CHLRE_10g441200v5 HTH La-type RNA-binding domain-containing protein in Chlamydomonas reinhardtii

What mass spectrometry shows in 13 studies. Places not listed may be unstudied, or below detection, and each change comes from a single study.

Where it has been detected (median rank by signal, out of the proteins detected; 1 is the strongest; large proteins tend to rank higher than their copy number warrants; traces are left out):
• cultured cells — rank 860 of 2600 (12 studies, middle half 720 to 1100)

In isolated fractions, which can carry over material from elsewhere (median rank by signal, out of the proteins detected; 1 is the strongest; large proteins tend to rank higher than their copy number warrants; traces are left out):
• cultured cells, membranes — rank 270 of 1800 (1 study)

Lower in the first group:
• very low CO2 (24 h) vs high CO2, in CP12 deletion mutant — Chlamydomonas reinhardtii CC-4349 cells grown photoautotrophically — 1.9× (n=6)